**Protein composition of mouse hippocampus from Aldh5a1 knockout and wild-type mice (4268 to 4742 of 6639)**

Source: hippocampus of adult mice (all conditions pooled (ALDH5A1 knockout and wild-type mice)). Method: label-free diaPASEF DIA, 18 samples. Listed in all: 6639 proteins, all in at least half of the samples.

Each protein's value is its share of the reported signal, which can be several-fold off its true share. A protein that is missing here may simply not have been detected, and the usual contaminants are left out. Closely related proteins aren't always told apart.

| gene | abundance (ppm) | found in |
| --- | --- | --- |
| Mprip | 27 | 18/18 |
| Cpt1c | 27 | 18/18 |
| Flrt2 | 27 | 18/18 |
| Mrpl14 | 27 | 18/18 |
| Fbxo7 | 27 | 18/18 |
| Mars2 | 27 | 18/18 |
| Gfpt1 | 27 | 18/18 |
| Sppl2b | 27 | 18/18 |
| Clcn4 | 27 | 17/18 |
| Dym | 27 | 18/18 |
| Skic2 | 27 | 18/18 |
| Clpx | 27 | 18/18 |
| Ehd4 | 27 | 18/18 |
| Cul4a | 27 | 18/18 |
| Col1a2 | 27 | 18/18 |
| Man2b1 | 27 | 18/18 |
| Smarca1 | 27 | 18/18 |
| Brd4 | 27 | 18/18 |
| Faf1 | 27 | 18/18 |
| Fastkd2 | 27 | 17/18 |
| Armc10 | 27 | 18/18 |
| Osbp2 | 27 | 18/18 |
| Ptprt | 26 | 18/18 |
| Polr2e | 26 | 16/18 |
| Htatsf1 | 26 | 18/18 |
| Sh3gl3 | 26 | 18/18 |
| Ddn | 26 | 18/18 |
| Spag7 | 26 | 16/18 |
| Ighg1 | 26 | 14/18 |
| Dut | 26 | 18/18 |
| Spcs3 | 26 | 16/18 |
| Unc119b | 26 | 18/18 |
| Rabgap1l | 26 | 18/18 |
| Capg | 26 | 18/18 |
| Wdr82 | 26 | 18/18 |
| Arfgap3 | 26 | 18/18 |
| Gucy1a1 | 26 | 18/18 |
| Gca | 26 | 18/18 |
| Ube3b | 26 | 18/18 |
| Daam1 | 26 | 18/18 |
| Pde4a | 26 | 18/18 |
| Erlec1 | 26 | 18/18 |
| Lemd2 | 26 | 18/18 |
| Mindy1 | 26 | 18/18 |
| Cwf19l1 | 26 | 17/18 |
| Dhdh | 26 | 18/18 |
| Lrp11 | 26 | 15/18 |
| Cep97 | 26 | 18/18 |
| Snx19 | 26 | 16/18 |
| Stim1 | 26 | 18/18 |
| Ints3 | 26 | 18/18 |
| Acsf3 | 26 | 18/18 |
| Armh3 | 26 | 18/18 |
| Kidins220 | 26 | 18/18 |
| Mb21d2 | 26 | 18/18 |
| Egln1 | 26 | 18/18 |
| Maneal | 26 | 16/18 |
| Fgfr1op2 | 26 | 18/18 |
| Akap1 | 26 | 18/18 |
| Mycbp2 | 26 | 18/18 |
| Klhl9 | 26 | 17/18 |
| H2-D1 | 26 | 16/18 |
| Anpep | 26 | 18/18 |
| Galns | 26 | 18/18 |
| Cstf2t | 26 | 16/18 |
| Abca5 | 26 | 18/18 |
| Atg5 | 26 | 18/18 |
| Soat1 | 26 | 16/18 |
| Hdhd5 | 26 | 18/18 |
| Lmbrd2 | 26 | 18/18 |
| Nkrf | 26 | 16/18 |
| Gid8 | 26 | 18/18 |
| Slc1a1 | 26 | 16/18 |
| Nubpl | 26 | 18/18 |
| Dnaja4 | 26 | 18/18 |
| Thoc2 | 26 | 18/18 |
| Crocc | 26 | 18/18 |
| Pds5b | 26 | 18/18 |
| Ppp3cc | 26 | 13/18 |
| Eml4 | 26 | 18/18 |
| Ufsp1 | 26 | 18/18 |
| Rnf31 | 26 | 18/18 |
| Trappc2l | 26 | 18/18 |
| 5031439G07Rik | 26 | 18/18 |
| Pla2g7 | 26 | 18/18 |
| Pdp1 | 26 | 18/18 |
| Apoh | 26 | 16/18 |
| Fgg | 26 | 18/18 |
| Nkiras1 | 26 | 17/18 |
| Dr1 | 26 | 18/18 |
| Fmnl2 | 26 | 18/18 |
| Mrpl32 | 26 | 18/18 |
| Shc3 | 26 | 18/18 |
| Commd7 | 26 | 18/18 |
| Fem1b | 26 | 14/18 |
| Vasp | 26 | 18/18 |
| Mrpl48 | 26 | 18/18 |
| Txlna | 26 | 18/18 |
| Dcaf6 | 26 | 18/18 |
| Prox1 | 26 | 17/18 |
| Galt | 26 | 16/18 |
| Msi1 | 26 | 18/18 |
| Mmp17 | 26 | 17/18 |
| Cpne3 | 26 | 18/18 |
| Aftph | 26 | 18/18 |
| Dcun1d1 | 26 | 18/18 |
| Pcyt1a | 26 | 18/18 |
| Tm7sf3 | 26 | 14/18 |
| Shroom2 | 25 | 18/18 |
| Tusc2 | 25 | 15/18 |
| Cyp51a1 | 25 | 18/18 |
| Mob1b/Mob1a | 25 | 18/18 |
| Robo2 | 25 | 18/18 |
| Pak5 | 25 | 18/18 |
| Bltp3a | 25 | 18/18 |
| Pcdh8 | 25 | 17/18 |
| Rexo2 | 25 | 18/18 |
| Atg2b | 25 | 18/18 |
| Them6 | 25 | 18/18 |
| Apeh | 25 | 18/18 |
| Dffa | 25 | 16/18 |
| Cdkn1b | 25 | 18/18 |
| Tfcp2 | 25 | 18/18 |
| Degs1 | 25 | 18/18 |
| Eif2b2 | 25 | 18/18 |
| Alg9 | 25 | 18/18 |
| Amdhd2 | 25 | 18/18 |
| Tspan13 | 25 | 16/18 |
| B2m | 25 | 17/18 |
| Rsl1d1 | 25 | 18/18 |
| Rell2 | 25 | 15/18 |
| Rps6ka5 | 25 | 18/18 |
| Tmem237 | 25 | 17/18 |
| Ptprr | 25 | 18/18 |
| Arhgef18 | 25 | 18/18 |
| Naa38 | 25 | 18/18 |
| Pigt | 25 | 18/18 |
| Fhip1b | 25 | 18/18 |
| Xpot | 25 | 18/18 |
| B3gat3 | 25 | 18/18 |
| Trpv2 | 25 | 18/18 |
| Gtf2f2 | 25 | 18/18 |
| Custos | 25 | 18/18 |
| Cand2 | 25 | 18/18 |
| Gabarapl1 | 25 | 16/18 |
| Rnf11 | 25 | 18/18 |
| Sqor | 25 | 18/18 |
| Nherf2 | 25 | 18/18 |
| Scn8a | 25 | 18/18 |
| Rapgef1 | 25 | 18/18 |
| Ubap2 | 25 | 18/18 |
| Alg1 | 25 | 18/18 |
| Trir | 25 | 17/18 |
| Cdh12 | 25 | 17/18 |
| Fam219a | 25 | 17/18 |
| Sema4b | 25 | 18/18 |
| Mkrn2 | 25 | 18/18 |
| Mast3 | 25 | 18/18 |
| Dgkq | 25 | 18/18 |
| Pvr | 25 | 12/18 |
| Pcdhgb6 | 25 | 14/18 |
| Dhx29 | 25 | 18/18 |
| Bacc1 | 25 | 18/18 |
| Ift122 | 25 | 16/18 |
| Scamp4 | 25 | 12/18 |
| Lmtk2 | 25 | 18/18 |
| Stard3nl | 25 | 11/18 |
| Fam131b | 25 | 18/18 |
| Vps9d1 | 25 | 18/18 |
| Cog8 | 25 | 18/18 |
| Sco1 | 25 | 18/18 |
| Gna12 | 25 | 18/18 |
| Zcchc8 | 25 | 18/18 |
| Mrpl1 | 25 | 18/18 |
| Cbll1 | 25 | 13/18 |
| Dock7 | 25 | 18/18 |
| Clgn | 25 | 17/18 |
| Dnmt3a | 25 | 18/18 |
| Tbk1 | 25 | 18/18 |
| Asphd1 | 25 | 18/18 |
| Xrcc6 | 25 | 15/18 |
| Prune2 | 25 | 18/18 |
| Bcl11b | 25 | 18/18 |
| Gys1 | 25 | 18/18 |
| Penk | 25 | 17/18 |
| Map7d3 | 25 | 10/18 |
| Pitpnm3 | 25 | 18/18 |
| Fibp | 25 | 18/18 |
| Nup35 | 25 | 18/18 |
| Znf532 | 25 | 18/18 |
| Ttc5 | 25 | 18/18 |
| Slc4a1ap | 25 | 18/18 |
| Mdga1 | 25 | 18/18 |
| Stau2 | 25 | 18/18 |
| Kcnip3 | 25 | 17/18 |
| Meak7 | 25 | 17/18 |
| Dnajc10 | 25 | 18/18 |
| Sugp1 | 25 | 18/18 |
| Cetn2 | 25 | 14/18 |
| Gigyf2 | 25 | 18/18 |
| Frmd4a | 25 | 18/18 |
| Mta3 | 25 | 18/18 |
| Coq3 | 25 | 18/18 |
| Nup88 | 25 | 18/18 |
| Csnk1g3 | 25 | 18/18 |
| Fmnl1 | 25 | 18/18 |
| Prkcd | 25 | 18/18 |
| Ptpn5 | 25 | 18/18 |
| Mctp1 | 25 | 18/18 |
| Bcap29 | 25 | 18/18 |
| Sympk | 25 | 18/18 |
| Ahsa2 | 25 | 17/18 |
| Pigu | 25 | 16/18 |
| Ggh | 25 | 17/18 |
| Stx4 | 25 | 18/18 |
| Nhlrc2 | 25 | 18/18 |
| Mavs | 25 | 18/18 |
| Hmgn5 | 25 | 18/18 |
| Sdf4 | 25 | 18/18 |
| Ybx3 | 25 | 18/18 |
| Stxbp3 | 25 | 18/18 |
| Pofut1 | 24 | 18/18 |
| Srrm1 | 24 | 18/18 |
| Pik3r1 | 24 | 18/18 |
| Poldip2 | 24 | 18/18 |
| Nol3 | 24 | 18/18 |
| Rwdd2a | 24 | 18/18 |
| Cntnap5a | 24 | 18/18 |
| C1qb | 24 | 18/18 |
| Psme3ip1 | 24 | 16/18 |
| Ttbk1 | 24 | 18/18 |
| Gsdme | 24 | 18/18 |
| Arhgap5 | 24 | 18/18 |
| Nub1 | 24 | 18/18 |
| F3 | 24 | 18/18 |
| Sntb1 | 24 | 18/18 |
| Dnajb12 | 24 | 18/18 |
| Nop10 | 24 | 17/18 |
| Poglut1 | 24 | 18/18 |
| Gabra3 | 24 | 18/18 |
| Cnot3 | 24 | 18/18 |
| Tbc1d9b | 24 | 18/18 |
| Ubac1 | 24 | 18/18 |
| Cuedc2 | 24 | 18/18 |
| Dst | 24 | 18/18 |
| Zfand6 | 24 | 16/18 |
| Itsn2 | 24 | 18/18 |
| Exosc6 | 24 | 18/18 |
| Cyth3 | 24 | 18/18 |
| Cnnm1 | 24 | 18/18 |
| Q8BGC1 | 24 | 15/18 |
| Cd109 | 24 | 18/18 |
| Tmem175 | 24 | 18/18 |
| Eml1 | 24 | 18/18 |
| Cdc23 | 24 | 18/18 |
| Aatk | 24 | 18/18 |
| Edc3 | 24 | 18/18 |
| Mrps30 | 24 | 18/18 |
| Flnc | 24 | 18/18 |
| Armt1 | 24 | 18/18 |
| Syap1 | 24 | 18/18 |
| Tbc1d22b | 24 | 18/18 |
| Cracd | 24 | 18/18 |
| Rab3ip | 24 | 18/18 |
| Sars2 | 24 | 18/18 |
| Fam151b | 24 | 18/18 |
| Hapln4 | 24 | 18/18 |
| Ddi2 | 24 | 18/18 |
| Sash1 | 24 | 18/18 |
| Ptpn23 | 24 | 18/18 |
| Otud4 | 24 | 18/18 |
| P4ha1 | 24 | 18/18 |
| Grip2 | 24 | 18/18 |
| Nt5c1a | 24 | 18/18 |
| Casd1 | 24 | 15/18 |
| Ilvbl | 24 | 18/18 |
| Ggact | 24 | 18/18 |
| Ppp1r16b | 24 | 18/18 |
| Ehmt2 | 24 | 18/18 |
| Mrps24 | 24 | 18/18 |
| Tatdn1 | 24 | 15/18 |
| Cdkl5 | 24 | 18/18 |
| Elmo1 | 24 | 18/18 |
| Xpo5 | 24 | 18/18 |
| Ccdc127 | 24 | 18/18 |
| Usp32 | 24 | 18/18 |
| Tpd52l1 | 24 | 18/18 |
| Lss | 24 | 17/18 |
| Cox15 | 24 | 17/18 |
| Zw10 | 24 | 18/18 |
| Ppp1r12b | 24 | 18/18 |
| Lgi3 | 24 | 18/18 |
| Niban2 | 24 | 18/18 |
| Bmpr2 | 24 | 18/18 |
| Gcsh | 24 | 18/18 |
| Gid4 | 24 | 16/18 |
| Trappc12 | 24 | 18/18 |
| Ppil4 | 24 | 14/18 |
| Agl | 24 | 18/18 |
| Hbs1l | 24 | 18/18 |
| Frmd8 | 24 | 18/18 |
| Scaper | 24 | 18/18 |
| Kcna2 | 24 | 18/18 |
| Anapc2 | 24 | 18/18 |
| Chadl | 24 | 18/18 |
| Psmd10 | 24 | 18/18 |
| Znf512 | 24 | 18/18 |
| Pisd | 24 | 18/18 |
| Gm56451 | 24 | 14/18 |
| Tgfbrap1 | 24 | 18/18 |
| Cul4b | 24 | 18/18 |
| Ranbp10 | 24 | 18/18 |
| Elp6 | 24 | 18/18 |
| Ccnyl1 | 24 | 16/18 |
| Strip2 | 24 | 15/18 |
| 2900026A02Rik | 24 | 18/18 |
| Mrps35 | 24 | 18/18 |
| Erbin | 24 | 18/18 |
| Mybbp1a | 24 | 18/18 |
| Slc38a2 | 24 | 18/18 |
| Mindy2 | 23 | 18/18 |
| Trim33 | 23 | 18/18 |
| Herc1 | 23 | 18/18 |
| C9orf72 | 23 | 17/18 |
| Endog | 23 | 18/18 |
| Adgrb2 | 23 | 18/18 |
| Dcun1d3 | 23 | 18/18 |
| Cnnm4 | 23 | 18/18 |
| Spryd4 | 23 | 18/18 |
| Cnpy4 | 23 | 18/18 |
| Aar2 | 23 | 15/18 |
| Mrto4 | 23 | 16/18 |
| Maz | 23 | 12/18 |
| Alkbh6 | 23 | 15/18 |
| Drap1 | 23 | 18/18 |
| Npm3 | 23 | 17/18 |
| Lhfpl4 | 23 | 17/18 |
| Sbno1 | 23 | 12/18 |
| Wdr6 | 23 | 17/18 |
| Nubp1 | 23 | 18/18 |
| Gpr162 | 23 | 18/18 |
| Chd2 | 23 | 9/18 |
| Cpsf3 | 23 | 18/18 |
| Ralyl | 23 | 18/18 |
| Acbd6 | 23 | 18/18 |
| Ncbp2 | 23 | 18/18 |
| Prr36 | 23 | 18/18 |
| Ank1 | 23 | 18/18 |
| Kif3b | 23 | 18/18 |
| Anapc7 | 23 | 16/18 |
| Tyw5 | 23 | 16/18 |
| Podxl | 23 | 11/18 |
| Mkln1 | 23 | 18/18 |
| Cog5 | 23 | 18/18 |
| Ctcf | 23 | 18/18 |
| Dapk1 | 23 | 18/18 |
| Supv3l1 | 23 | 18/18 |
| Rasgef1a | 23 | 18/18 |
| Tor1a | 23 | 17/18 |
| Cr1l | 23 | 18/18 |
| Gtf3c4 | 23 | 18/18 |
| Rgs8 | 23 | 10/18 |
| Htra1 | 23 | 18/18 |
| Dus3l | 23 | 18/18 |
| Ctsf | 23 | 17/18 |
| Fam91a1 | 23 | 18/18 |
| Armcx2 | 23 | 17/18 |
| Stambp | 23 | 18/18 |
| Mlip | 23 | 18/18 |
| Lyrm7 | 23 | 18/18 |
| Scfd1 | 23 | 18/18 |
| Fam50a | 23 | 17/18 |
| Elac2 | 23 | 18/18 |
| Hsd17b7 | 23 | 18/18 |
| Rpa3 | 23 | 17/18 |
| Faxc | 23 | 14/18 |
| Mtrf1l | 23 | 18/18 |
| Cnot9 | 23 | 18/18 |
| Itga6 | 23 | 18/18 |
| Ntpcr | 23 | 18/18 |
| S1pr1 | 23 | 18/18 |
| Enpp4 | 23 | 17/18 |
| Tmem120a | 23 | 13/18 |
| Arl10 | 23 | 17/18 |
| Ufl1 | 23 | 18/18 |
| Lpcat3 | 23 | 18/18 |
| Golga3 | 23 | 18/18 |
| Vps13a | 23 | 18/18 |
| Sirt3 | 23 | 18/18 |
| Fgd1 | 23 | 18/18 |
| Lrch2 | 23 | 17/18 |
| Mcam | 23 | 18/18 |
| Smc1a | 23 | 18/18 |
| Mios | 23 | 18/18 |
| Fmn2 | 23 | 18/18 |
| Etnk1 | 23 | 17/18 |
| Chtop | 23 | 18/18 |
| Ermn | 23 | 18/18 |
| Cav1 | 23 | 18/18 |
| Akt2 | 23 | 18/18 |
| Kctd5 | 23 | 18/18 |
| Srsf9 | 23 | 18/18 |
| Plcb3 | 23 | 18/18 |
| Ddc | 23 | 18/18 |
| Myo1b | 23 | 18/18 |
| Ppip5k1 | 23 | 18/18 |
| Rnf123 | 23 | 18/18 |
| Rprd1b | 23 | 18/18 |
| Stk4 | 23 | 18/18 |
| Cdk9 | 23 | 18/18 |
| Tdrd7 | 23 | 17/18 |
| Map4k5 | 23 | 18/18 |
| Swap70 | 23 | 18/18 |
| Psmg1 | 23 | 15/18 |
| Cdc42bpa | 23 | 18/18 |
| Mad1l1 | 23 | 17/18 |
| Nup133 | 23 | 18/18 |
| Inpp5b | 23 | 18/18 |
| Ppil3 | 23 | 17/18 |
| Leo1 | 23 | 18/18 |
| Fbxl20 | 23 | 18/18 |
| Nup54 | 23 | 18/18 |
| Prmt7 | 23 | 18/18 |
| Elac1 | 23 | 16/18 |
| Serpine2 | 23 | 18/18 |
| Adcy2 | 23 | 18/18 |
| Wwp1 | 23 | 16/18 |
| Gemin5 | 23 | 18/18 |
| Efnb1 | 23 | 18/18 |
| Stag2 | 23 | 17/18 |
| Plpp4 | 23 | 17/18 |
| Prdm8 | 23 | 18/18 |
| Dnajc19 | 23 | 18/18 |
| D3Ertd751e | 23 | 18/18 |
| Cox20 | 23 | 17/18 |
| Wrnip1 | 23 | 18/18 |
| Dzank1 | 23 | 18/18 |
| Cog6 | 23 | 18/18 |
| Rcbtb1 | 23 | 16/18 |
| Gyg1 | 23 | 18/18 |
| Otud7b | 23 | 18/18 |
| Pnn | 22 | 18/18 |
| Colgalt1 | 22 | 11/18 |
| Polg | 22 | 10/18 |
| Tomm40l | 22 | 18/18 |
| Hecw2 | 22 | 18/18 |
| Htr1a | 22 | 14/18 |
| Chga | 22 | 18/18 |
| Gale | 22 | 18/18 |
| Snx32 | 22 | 18/18 |
| Apbb1 | 22 | 18/18 |
| Rpa2 | 22 | 16/18 |
| Ubxn4 | 22 | 18/18 |
| Ppp6r1 | 22 | 18/18 |
| Med9 | 22 | 16/18 |
| Sipa1l3 | 22 | 18/18 |
| Rgs19 | 22 | 18/18 |
| Lamb2 | 22 | 18/18 |
| Adck1 | 22 | 18/18 |
| Ache | 22 | 14/18 |
| Slc6a6 | 22 | 18/18 |
| Serpina3n | 22 | 17/18 |
| Prex2 | 22 | 18/18 |
| Ipo13 | 22 | 18/18 |
| Csdc2 | 22 | 18/18 |
| Tmem165 | 22 | 15/18 |
| Agps | 22 | 18/18 |
| Iah1 | 22 | 18/18 |
| Dcp2 | 22 | 17/18 |
| Astn2 | 22 | 17/18 |
| Faim | 22 | 18/18 |
| Nup37 | 22 | 18/18 |
| Gba2 | 22 | 18/18 |
| Stambpl1 | 22 | 17/18 |
| Pigo | 22 | 11/18 |